## Gallus gallus Uncharacterized protein (MRPS33)

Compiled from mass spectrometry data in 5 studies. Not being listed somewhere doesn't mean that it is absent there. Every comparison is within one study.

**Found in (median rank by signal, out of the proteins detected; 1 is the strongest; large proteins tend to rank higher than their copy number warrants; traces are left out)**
- chondrogenic micromass culture; rank 2100 of 5900 (1 study)
- liver; rank 2400 of 5300 (1 study)
- DT40 cells; rank 2500 of 5100 (2 studies, 2300 to 2700)

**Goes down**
- day 15 vs day 1 of chondrogenic culture [chondrogenic micromass cultures from chicken embryonic limb bud chondroprogenitor cells]: 2.3× (n=3)

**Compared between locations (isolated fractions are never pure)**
- migrasomes (trypsin) vs cell body [Gallus gallus embryo cells]: 2.7× higher (n=2)